## At5g06360 – Ribosomal protein S8e family protein, Arabidopsis thaliana

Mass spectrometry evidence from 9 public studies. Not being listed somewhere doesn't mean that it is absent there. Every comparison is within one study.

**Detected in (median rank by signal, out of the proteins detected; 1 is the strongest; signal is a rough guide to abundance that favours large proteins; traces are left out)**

- embryo [#600 of 1900 (1 study)]
- root [#2400 of 6600 (3 studies, 2000 to 4100)]
- seedling [#3900 of 6100 (1 study)]

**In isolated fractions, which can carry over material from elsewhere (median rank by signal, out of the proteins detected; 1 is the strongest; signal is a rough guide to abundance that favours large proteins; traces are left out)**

- root, plasma membrane [#950 of 4800 (1 study)]

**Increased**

- Arabidopsis thaliana suspension cell cultures | phosphate vs phosphate-starved | quantified only in phosphate (n=4)
- Arabidopsis thaliana suspension cell cultures | phosphite vs phosphate-starved | quantified only in phosphite (n=4)
- Arabidopsis thaliana suspension cell cultures | phosphate vs phosphite | 1.7× (n=4)

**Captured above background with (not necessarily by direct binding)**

- streptavidin pull-downs from 7-day-old Arabidopsis thaliana seedlings expressing TurboID-Venus-ROP6 vs streptavidin pull-downs from 7-day-old Arabidopsis thaliana seedlings expressing TurboID-YFP | TurboID-ROP6 pull-down vs TurboID-YFP alone, both IAA-treated | 4.5× (n=3)
- GFP-trap pull-downs from nuclei of Arabidopsis thaliana shoot tissue | AP1 pull-down vs YFP alone | 2.9× (n=3)